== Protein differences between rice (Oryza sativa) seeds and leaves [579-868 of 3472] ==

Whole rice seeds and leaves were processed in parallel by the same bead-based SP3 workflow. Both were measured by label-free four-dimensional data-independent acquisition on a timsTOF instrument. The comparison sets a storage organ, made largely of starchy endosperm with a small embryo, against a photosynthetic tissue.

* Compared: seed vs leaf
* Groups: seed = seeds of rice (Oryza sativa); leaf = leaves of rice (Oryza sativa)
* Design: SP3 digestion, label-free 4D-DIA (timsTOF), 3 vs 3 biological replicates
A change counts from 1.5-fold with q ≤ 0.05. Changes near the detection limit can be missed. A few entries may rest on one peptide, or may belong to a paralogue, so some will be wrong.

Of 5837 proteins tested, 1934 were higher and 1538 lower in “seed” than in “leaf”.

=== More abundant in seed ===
* Os08g0109300 (Probable adenylate kinase 2, chloroplastic)  8.7x, 3/3 agree
* OsJ_03246 (1,4-alpha-D-glucan glucanohydrolase)  8.7x, 3/3 agree
* Os02g0285300 (DREPP2 protein)  8.6x, 3/3 agree
* Os12g0514000 (Os12g0514000 protein)  8.5x, 3/3 agree
* Os05g0513900 (prolyl aminopeptidase)  8.5x, 3/3 agree
* Os03g0222600 (Os03g0222600 protein)  8.5x, 3/3 agree
* BIP2 (Heat shock 70 kDa protein BIP2)  8.4x, 3/3 agree
* EXLA2 (Expansin-like A2)  8.4x, 3/3 agree
* Os04g0430600 (Os04g0430600 protein)  8.4x, 3/3 agree
* Os05g0432700 (Os05g0432700 protein)  8.4x, 3/3 agree
* Os04g0476800 (Os04g0476800 protein)  8.4x, 3/3 agree
* OsJ_19397 (Large ribosomal subunit protein eL28)  8.3x, 3/3 agree
* Os03g0241900 (Os03g0241900 protein)  8.2x, 3/3 agree
* ASA1 (Anthranilate synthase alpha subunit 1, chloroplastic)  8.1x, 3/3 agree
* PDIL2-3 (Protein disulfide isomerase-like 2-3)  8.1x, 3/3 agree
* Os01g0880800 (Stearoyl-[acyl-carrier-protein] 9-desaturase 1, chloroplastic)  8.1x, 3/3 agree
* SRP14 (Signal recognition particle 14 kDa protein)  8.1x, 3/3 agree
* Os05g0453700 (Os05g0453700 protein)  8.1x, 3/3 agree
* Os03g0429000 (Cysteine proteinase inhibitor 8)  8.1x, 3/3 agree
* RPS21 (Small ribosomal subunit protein eS21)  8x, 3/3 agree
* Os04g0412000 (Os04g0412000 protein)  8x, 3/3 agree
* ENODL18 (Early nodulin-like protein 18)  8x, 3/3 agree
* P0434A03.135 (Cysteine proteinase)  8x, 3/3 agree
* ACBP1 (Acyl-CoA-binding domain-containing protein 1)  8x, 3/3 agree
* Os09g0127700 (Os09g0127700 protein)  7.9x, 3/3 agree
* Os05g0151400 (Os05g0151400 protein)  7.9x, 3/3 agree
* P0544B02.24 (Uncharacterized protein)  7.8x, 3/3 agree
* P0498E12.115 (Os08g0159100 protein)  7.8x, 3/3 agree
* Os05g0571100 (Protein WHAT'S THIS FACTOR 1 homolog, chloroplastic)  7.8x, 3/3 agree
* OJ1705_C03.129 (Os08g0377500 protein)  7.8x, 3/3 agree
* LOC_Os12g29400 (ABA-responsive protein, putative, expressed)  7.8x, 3/3 agree
* Os01g0144700 (Os01g0144700 protein)  7.7x, 3/3 agree
* Os01g0196500 (PRA1 family protein)  7.7x, 3/3 agree
* Os09g0311600 (Os09g0311600 protein)  7.7x, 2/2 agree
* OJ1134_H03.20 (60S ribosomal protein L31)  7.7x, 3/3 agree
* Os05g0103100 (Os05g0103100 protein)  7.7x, 3/3 agree
* Os06g0274200 (H/ACA ribonucleoprotein complex subunit 2)  7.6x, 3/3 agree
* OSJNBa0027J18.20 (Endoplasmic reticulum oxidoreductin)  7.6x, 3/3 agree
* OsJ_22612 (Protein RER1)  7.6x, 3/3 agree
* OsJ_33660 (Uncharacterized protein)  7.6x, 3/3 agree
* Os03g0856300 (Acyl carrier protein)  7.5x, 3/3 agree
* Os03g0121200 (Peroxidase)  7.5x, 3/3 agree
* OsJ_32316 (protein-serine/threonine phosphatase)  7.5x, 3/3 agree
* OsJ_28185 (Uncharacterized protein)  7.5x, 3/3 agree
* Os06g0110100 (protein-tyrosine-phosphatase)  7.5x, 3/3 agree
* OsJ_10749 (valine--tRNA ligase)  7.5x, 3/3 agree
* Os05g0526400 (Reticulon-like protein)  7.5x, 3/3 agree
* Os03g0283600 (Cardiolipin synthase (CMP-forming))  7.4x, 3/3 agree
* RAB16D (Dehydrin Rab16D)  7.4x, 3/3 agree
* CSTLP3 (CMP-sialic acid transporter 3)  7.4x, 3/3 agree
* Os01g0514700 (Os01g0514700 protein)  7.4x, 3/3 agree
* Os08g0116500 (Acidic ribosomal protein P1a)  7.3x, 3/3 agree
* Os05g0182100 (Os05g0182100 protein)  7.3x, 3/3 agree
* OJ1612_A04.113 (60S ribosomal protein L38)  7.3x, 3/3 agree
* Os09g0258600 (Os09g0258600 protein)  7.3x, 3/3 agree
* OSJNBb0043C10.11 (40S ribosomal protein S17)  7.2x, 3/3 agree
* OSJNBa0057L21.3 (Chloroplast chaperonin)  7.1x, 3/3 agree
* H3 (Histone H3.3)  7.1x, 3/3 agree
* IPK1 (Inositol-pentakisphosphate 2-kinase IPK1)  7.1x, 3/3 agree
* OSJNBa0088K19.14 (OSJNBa0088K19.14 protein)  7.1x, 3/3 agree
* Os02g0591700 (60S ribosomal protein L6)  7.1x, 3/3 agree
* OSJNBb0018L13.11 (Stress-response A/B barrel domain-containing protein)  7.1x, 3/3 agree
* Os04g0390700 (OSJNBa0055C08.3 protein)  7.1x, 3/3 agree
* A0PIY6 (RVDE1)  6.9x, 2/2 agree
* Os10g0411800 (Os10g0411800 protein)  6.9x, 3/3 agree
* Os02g0177500 (Sm protein F)  6.9x, 3/3 agree
* AMY1.4 (Alpha-amylase isozyme 3E)  6.9x, 3/3 agree
* Os06g0319700 (Os06g0319700 protein)  6.8x, 3/3 agree
* SKP20 (SKP1-like protein 20)  6.8x, 3/3 agree
* RPL30 (Large ribosomal subunit protein eL30)  6.8x, 3/3 agree
* Os02g0321900 (Ribosomal protein)  6.8x, 3/3 agree
* OsJ_16813 (DUF2062 domain-containing protein)  6.8x, 3/3 agree
* OsJ_30095 (HpcH/HpaI aldolase/citrate lyase domain-containing protein)  6.8x, 3/3 agree
* Os06g0503400 (Reticulon-like protein)  6.7x, 3/3 agree
* Os04g0446300 (Signal peptidase complex subunit 2)  6.7x, 3/3 agree
* Os05g0438800 (Actin 1)  6.6x, 3/3 agree
* Os05g0490100 (60S ribosomal protein L30)  6.6x, 3/3 agree
* OsJ_34302 (Prefoldin subunit 2)  6.6x, 3/3 agree
* P0524G08.116 (10 kDa chaperonin)  6.6x, 3/3 agree
* Os06g0257200 (Os06g0257200 protein)  6.6x, 3/3 agree
* CC-1 (Cytochrome c)  6.5x, 3/3 agree
* Os09g0347700 (Os09g0347700 protein)  6.5x, 3/3 agree
* CLPB2 (Chaperone protein ClpB2, chloroplastic)  6.5x, 3/3 agree
* Os09g0474300 (Os09g0474300 protein)  6.5x, 3/3 agree
* ICL (Isocitrate lyase)  6.5x, 3/3 agree
* RAN3 (GTP-binding nuclear protein Ran-3)  6.4x, 3/3 agree
* OJ1113_A10.31-2 (Signal recognition particle receptor)  6.4x, 3/3 agree
* Os01g0687800 (L-gulonolactone oxidase)  6.4x, 3/3 agree
* Os06g0653900 (Os06g0653900 protein)  6.4x, 3/3 agree
* RPS26 (Small ribosomal subunit protein eS26)  6.3x, 3/3 agree
* ADH1 (Alcohol dehydrogenase 1)  6.3x, 3/3 agree
* P0479C12.25-1 (Trehalose 6-phosphate phosphatase)  6.3x, 3/3 agree
* ADF3 (Actin-depolymerizing factor 3)  6.2x, 3/3 agree
* Os01g0736900 (Reticulon-like protein)  6.2x, 3/3 agree
* GF14B (14-3-3-like protein GF14-B)  6.2x, 3/3 agree
* Os02g0510100 (Os02g0510100 protein)  6.1x, 3/3 agree

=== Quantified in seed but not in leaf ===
* P0462H08.25 (Uncharacterized protein)  3/3 replicates
* Os08g0532400 (Nodulin-related protein-like)  3/3 replicates
* Os01g0695300 (Farnesyl-pyrophosphate synthetase fps2)  3/3 replicates
* Os12g0405700 (Os12g0405700 protein)  3/3 replicates
* OSJNBa0095C06.7 (Uncharacterized protein)  3/3 replicates
* OsJ_21501 (Uncharacterized protein)  3/3 replicates
* Os01g0915200 (Cysteine proteinase inhibitor 4)  3/3 replicates
* OsJ_27683 (Glucose-6-phosphate isomerase)  3/3 replicates
* Os03g0825400 (Mitochondrial import inner membrane translocase subunit)  3/3 replicates
* C7DQE9 (Glutelin)  3/3 replicates
* Os02g0612100 (Phosphatidyl-N-methylethanolamine N-methyltransferase)  3/3 replicates
* Os01g0299400 (Os01g0299400 protein)  3/3 replicates
* HSP16.6 (16.6 kDa heat shock protein)  3/3 replicates
* Os08g0512900 (Os08g0512900 protein)  3/3 replicates
* OsJ_29611 (Carbonic anhydrase)  3/3 replicates
* B1053A04.26-1 (Xyloglucan endotransglucosylase/hydrolase)  3/3 replicates
* Os12g0615700 (Protein DETOXIFICATION)  3/3 replicates
* Os07g0194500 (procollagen-proline 4-dioxygenase)  3/3 replicates
* Os01g0498300 (HGA1-like protein)  3/3 replicates
* Os07g0572900 (40S RIBOSOMAL PROTEIN S13)  3/3 replicates
* Os06g0274000 (Heat shock factor binding protein)  3/3 replicates
* Os01g0772900 (Homocysteine S-methyltransferase 4)  3/3 replicates
* OsJ_31243 (Uncharacterized protein)  3/3 replicates
* OsJ_04647 (Uncharacterized protein)  3/3 replicates
* Os05g0391600 (Os05g0391600 protein)  3/3 replicates
* Os03g0286300 (Os03g0286300 protein)  3/3 replicates
* 4CLL2 (4-coumarate--CoA ligase-like 2)  3/3 replicates
* OsJ_06544 (Uncharacterized protein)  3/3 replicates
* Os02g0740500 (Os02g0740500 protein)  3/3 replicates
* GF14H (Putative 14-3-3-like protein GF14-H)  3/3 replicates
* Os03g0623100 (Os03g0623100 protein)  3/3 replicates
* OsJ_08011 (RBR-type E3 ubiquitin transferase)  3/3 replicates
* Os02g0162000 (Os02g0162000 protein)  3/3 replicates
* Os10g0508600 (Os10g0508600 protein)  3/3 replicates
* Os08g0174300 (Anthocyanin 5-aromatic acyltransferase)  3/3 replicates
* Os08g0174100 (Os08g0174100 protein)  3/3 replicates
* Os05g0121900 (Os05g0121900 protein)  3/3 replicates
* Os08g0481100 (Os08g0481100 protein)  3/3 replicates
* OsJ_10707 (phosphoglycerate mutase (2,3-diphosphoglycerate-independent))  3/3 replicates
* Os01g0580200 (Beta-galactosidase 2)  3/3 replicates
* Os05g0576500 (Os05g0576500 protein)  3/3 replicates
* OsJ_05667 (Uncharacterized protein)  3/3 replicates
* Os06g0125500 (Os06g0125500 protein)  3/3 replicates
* OJ1343_D04.110-1 (CUG triplet repeat RNA-binding protein 1)  3/3 replicates
* Os03g0102200 (DNA-directed RNA polymerase subunit)  3/3 replicates
* Os04g0463200 (B1358B12.17 protein)  3/3 replicates
* Os10g0506100 (Os10g0506100 protein)  3/3 replicates
* OsJ_09630 (Tr-type G domain-containing protein)  3/3 replicates
* Os10g0565300 (Os10g0565300 protein)  3/3 replicates
* CYP701A19 (Ent-kaurene oxidase-like 3)  3/3 replicates
* Os01g0954000 (Probable NADPH:quinone oxidoreductase 2)  3/3 replicates
* Os02g0553600 (Os02g0553600 protein)  3/3 replicates
* Os05g0569200 (Os05g0569200 protein)  3/3 replicates
* Os05g0373500 (Os05g0373500 protein)  3/3 replicates
* OsJ_01762 (hydroxyethylthiazole kinase)  3/3 replicates
* Os03g0655200 (Membrin)  3/3 replicates
* Os06g0592500 (Ethylene-responsive transcriptional coactivator)  3/3 replicates
* Os04g0605200 (peptidyl-tRNA hydrolase)  3/3 replicates
* Os02g0716800 (Os02g0716800 protein)  3/3 replicates
* OJ1003_F04.12 (Cytochrome P450)  3/3 replicates
* CNIH1 (Protein cornichon homolog 1)  3/3 replicates
* Os04g0249600 (Os04g0249600 protein)  3/3 replicates
* Os12g0629600 (Os12g0629600 protein)  3/3 replicates
* OsJ_08794 (starch synthase)  3/3 replicates
* OsJ_23150 (GCK domain-containing protein)  3/3 replicates
* Os01g0851300 (Reticulon-like protein)  3/3 replicates
* P0410E03.33-2 (DUF642 domain-containing protein)  3/3 replicates
* Os02g0202250 (Os02g0202250 protein)  3/3 replicates
* RPS27AA (Ubiquitin-ribosomal protein eS31z fusion protein)  3/3 replicates
* Os02g0117200 (Os02g0117200 protein)  3/3 replicates
* Os07g0667100 (Beta-amylase)  3/3 replicates
* OsJ_30423 (Histone H2A/H2B/H3 domain-containing protein)  3/3 replicates
* Os11g0641300 (Os11g0641300 protein)  3/3 replicates
* Os02g0578800 (Os02g0578800 protein)  3/3 replicates
* Os04g0679900 (OSJNBb0017I01.13 protein)  3/3 replicates
* Os09g0326850 (Os09g0326850 protein)  3/3 replicates
* Os05g0121000 (Os05g0121000 protein)  3/3 replicates
* OsJ_36477 (Uncharacterized protein)  3/3 replicates
* Os07g0467200 (Os07g0467200 protein)  3/3 replicates
* SSRP1-B (FACT complex subunit SSRP1-B)  3/3 replicates
* Os03g0350300 (Os03g0350300 protein)  3/3 replicates
* Os05g0315200 (Os05g0315200 protein)  3/3 replicates
* Os01g0822900 (Non-specific lipid-transfer protein)  3/3 replicates
* GRXS6 (Monothiol glutaredoxin-S6)  3/3 replicates
* OsJ_10440 (Phosphoinositide phospholipase C)  3/3 replicates
* P0623A10.17-1 (Translation machinery associated TMA7)  3/3 replicates
* OsJ_23885 (Endoplasmic reticulum transmembrane protein)  3/3 replicates
* Os11g0425600 (Os11g0425600 protein)  3/3 replicates
* P0689B12.28-1 (Os02g0803400 protein)  3/3 replicates
* Os03g0578200 (Os03g0578200 protein)  3/3 replicates
* Os03g0702700 (Os03g0702700 protein)  3/3 replicates
* Os08g0427700 (Probable histone H2A.3)  3/3 replicates
* OsJ_13216 (Uncharacterized protein)  3/3 replicates
* Os09g0501200 (Os09g0501200 protein)  3/3 replicates
* LTP2-A (Non-specific lipid-transfer protein 2A)  3/3 replicates
* LOC_Os11g14990 (Expressed protein)  3/3 replicates
* Os05g0148300 (Small ribosomal subunit protein mS33)  3/3 replicates

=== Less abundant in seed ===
* Os05g0402900 (Os05g0402900 protein)  6.5x, 3/3 agree
* Os01g0802850 (Os01g0802850 protein)  6.4x, 3/3 agree
* Os04g0435700 (OSJNBa0006B20.1 protein)  6.4x, 3/3 agree
* Os12g0265100 (Os12g0265100 protein)  6.4x, 3/3 agree
* Os03g0784700 (Ferredoxin--NADP reductase, root isozyme, chloroplastic)  6.3x, 3/3 agree
* SAPK2 (Serine/threonine-protein kinase SAPK2)  6.3x, 3/3 agree
* Os02g0302200 (Os02g0302200 protein)  6.3x, 2/2 agree
* MSRA2-1 (Peptide methionine sulfoxide reductase A2-1)  6.3x, 3/3 agree
* Os01g0276700 (Pyruvate kinase)  6.3x, 3/3 agree
* Os07g0621300 (Os07g0621300 protein)  6.2x, 3/3 agree
* CBP1 (Serine carboxypeptidase 1)  6.2x, 3/3 agree
* Os12g0210300 (Os12g0210300 protein)  6.2x, 3/3 agree
* OsJ_20444 (thioredoxin-dependent peroxiredoxin)  6.1x, 3/3 agree
* Os06g0274800 (Peroxidase)  6.1x, 2/2 agree
* OSJNBa0093O08.1 (non-specific serine/threonine protein kinase)  6.1x, 3/3 agree
* TRXM (Thioredoxin M5, chloroplastic)  6x, 3/3 agree
* Os01g0249200 (Germin-like protein)  6x, 3/3 agree
* OSJNBb0031B09.22 (lycopene beta-cyclase)  6x, 3/3 agree
* CYP99A3 (9-beta-pimara-7,15-diene oxidase)  6x, 2/2 agree
* GLO1 (Glycolate oxidase 1)  6x, 3/3 agree
* Os07g0562700 (Chlorophyll a-b binding protein, chloroplastic)  5.9x, 2/2 agree
* OsJ_35613 (Enoyl reductase (ER) domain-containing protein)  5.8x, 3/3 agree
* Os05g0501300 (NAD(P)H dehydrogenase (quinone))  5.8x, 3/3 agree
* OJ1340_C08.130 (Os07g0639600 protein)  5.8x, 3/3 agree
* Os11g0595200 (Os11g0595200 protein)  5.8x, 3/3 agree
* RCS1 (Cysteine synthase)  5.8x, 3/3 agree
* Os07g0679300 (Alpha-galactosidase)  5.8x, 3/3 agree
* Os09g0249000 (Os09g0249000 protein)  5.8x, 3/3 agree
* OsJ_04591 (Uncharacterized protein)  5.7x, 3/3 agree
* Os01g0940800 (Beta-1,3-glucanase)  5.7x, 3/3 agree
* AMT1-1 (Ammonium transporter 1 member 1)  5.6x, 2/2 agree
* PSBS2 (Photosystem II 22 kDa protein 2, chloroplastic)  5.5x, 3/3 agree
* Os06g0246000 (G-box binding protein-like)  5.5x, 3/3 agree
* Os02g0562300 (Calmodulin-binding protein)  5.5x, 3/3 agree
* Os04g0674700 (4-coumarate--CoA ligase)  5.5x, 3/3 agree
* B1077E10.18-1 (Phosphoglycolate phosphatase)  5.4x, 3/3 agree
* OsJ_06961 (WD40 repeat protein)  5.4x, 2/2 agree
* OJ1457_D07.117 (Malic enzyme)  5.4x, 3/3 agree
* BAK1 (LRR receptor kinase BAK1)  5.3x, 3/3 agree
* OsJ_16520 (TLDc domain-containing protein)  5.3x, 3/3 agree
* Os01g0667200 (Glyoxalase II)  5.3x, 3/3 agree
* Os05g0168700 (Os05g0168700 protein)  5.3x, 3/3 agree
* OsJ_15419 (C2 domain-containing protein)  5.3x, 3/3 agree
* Os01g0104400 (Os01g0104400 protein)  5.3x, 3/3 agree
* Os04g0623800 (Aminomethyltransferase)  5.2x, 3/3 agree
* OsJ_30528 (RRM domain-containing protein)  5.2x, 3/3 agree
* RCS3 (Cysteine synthase)  5.2x, 3/3 agree
* Os01g0740650 (Os01g0740650 protein)  5.2x, 2/2 agree
* MTK1 (Methylthioribose kinase 1)  5.1x, 3/3 agree
* Os02g0208900 (Os02g0208900 protein)  5.1x, 2/2 agree
* Os02g0273100 (Os02g0273100 protein)  5.1x, 3/3 agree
* Os03g0189400 (Os03g0189400 protein)  5.1x, 3/3 agree
* OsJ_02446 (non-specific serine/threonine protein kinase)  5.1x, 2/2 agree
* Cht9 (Chitinase 9)  5.1x, 3/3 agree
* Os05g0575300 (Translation initiation factor IF-2, chloroplastic)  5.1x, 2/2 agree
* Os03g0266100 (LIM-domain protein)  5.1x, 3/3 agree
* Os01g0801600 (Probable glycerol-3-phosphate dehydrogenase [NAD(+)] 2, cytosolic)  5.1x, 3/3 agree
* ISPE (4-diphosphocytidyl-2-C-methyl-D-erythritol kinase, chloroplastic)  5.1x, 3/3 agree
* Os03g0411300 (Expressed protein)  5.1x, 3/3 agree
* Os12g0260500 (Os12g0260500 protein)  5.1x, 2/2 agree
* TUBB1 (Tubulin beta-1 chain)  5x, 3/3 agree
* Os05g0401000 (Os05g0401000 protein)  5x, 3/3 agree
* Os03g0291500 (Asparagine synthetase [glutamine-hydrolyzing] 1)  5x, 3/3 agree
* CYP78A11 (Cytochrome P450 78A11)  5x, 3/3 agree
* Os12g0170800 (Os12g0170800 protein)  5x, 2/2 agree
* Os12g0159000 (Os12g0159000 protein)  5x, 2/2 agree
* Os03g0200800 (Os03g0200800 protein)  5x, 3/3 agree
* Os08g0379400 (Os08g0379400 protein)  4.9x, 3/3 agree
* Os03g0744600 (Os03g0744600 protein)  4.9x, 3/3 agree
* GSTU6 (Probable glutathione S-transferase GSTU6)  4.9x, 3/3 agree
* B1029H08.20 (B12D protein)  4.9x, 3/3 agree
* Os12g0264500 (3-hydroxyisobutyryl-CoA hydrolase)  4.9x, 3/3 agree
* Os05g0496200 (Phosphoglycerate kinase)  4.9x, 3/3 agree
* Os05g0430800 (Amidophosphoribosyltransferase)  4.8x, 3/3 agree
* Os05g0371200 (26S proteasome non-ATPase regulatory subunit 14)  4.8x, 3/3 agree
* OsJ_29567 (Uncharacterized protein)  4.8x, 3/3 agree
* OSJNBa0040E01.16 (Glucosyltransferase)  4.8x, 3/3 agree
* Os08g0530400 (Moco containing protein(OsMCP))  4.8x, 3/3 agree
* DXR (1-deoxy-D-xylulose 5-phosphate reductoisomerase, chloroplastic)  4.8x, 3/3 agree
* OsJ_17999 (Peptidase C1A papain C-terminal domain-containing protein)  4.8x, 3/3 agree
* OsJ_04395 (Calreticulin)  4.8x, 3/3 agree
* Os04g0665800 (OSJNBa0087O24.10 protein)  4.7x, 3/3 agree
* OsJ_21740 (Vacuolar proton pump subunit B)  4.7x, 3/3 agree
* OJ1643_A10.33-1 (Carboxypeptidase)  4.7x, 3/3 agree
* Os01g0499300 (Os01g0499300 protein)  4.7x, 3/3 agree
* OsJ_15611 (Vacuolar iron transporter)  4.7x, 2/2 agree
* Os11g0216400 (Os11g0216400 protein)  4.7x, 3/3 agree
* OsJ_20295 (galactinol--sucrose galactosyltransferase)  4.7x, 3/3 agree
* Os05g0247100 (Chitinase)  4.7x, 3/3 agree
* Os03g0815200 (Probable methylenetetrahydrofolate reductase (NADH))  4.7x, 3/3 agree
* 4CLL4 (4-coumarate--CoA ligase-like 4)  4.7x, 3/3 agree
* P0452F10.23-1 (D-isomer specific 2-hydroxyacid dehydrogenase)  4.7x, 3/3 agree
* ALD1 (Aminotransferase ALD1 homolog)  4.7x, 2/2 agree
* ABCB25 (ABC transporter B family member 25)  4.6x, 3/3 agree
* Os05g0508300 (Os05g0508300 protein)  4.6x, 3/3 agree
* Os03g0367900 (Os03g0367900 protein)  4.6x, 2/2 agree
* Os10g0436800 (NAD(P)H dehydrogenase (quinone))  4.6x, 3/3 agree